Sus scrofa NEFH (Neurofilament heavy polypeptide) [ENSSSCP00000050276.2]

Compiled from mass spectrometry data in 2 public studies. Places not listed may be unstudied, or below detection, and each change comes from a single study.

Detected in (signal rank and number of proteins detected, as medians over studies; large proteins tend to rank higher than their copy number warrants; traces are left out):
* caudate nucleus	rank 150 of 5100 (1 study)
* cerebral cortex	rank 240 of 4600 (1 study)
* longissimus dorsi muscle	rank 3000 of 5100 (1 study)